## Gossypium hirsutum LOC107892005 UDP-arabinopyranose mutase

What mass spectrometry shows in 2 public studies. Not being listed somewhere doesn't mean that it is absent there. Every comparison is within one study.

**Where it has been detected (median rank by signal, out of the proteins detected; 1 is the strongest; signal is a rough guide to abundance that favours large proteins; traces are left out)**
* mature pollen  #28 of 4400 (1 study)
* pollen, binucleate microspore stage  #98 of 4500 (1 study)
* pollen  #46 of 810 (1 study)
* pollen, uninucleate microspore stage  #1400 of 4400 (1 study)
* pollen, tetrad stage  #1600 of 4400 (1 study)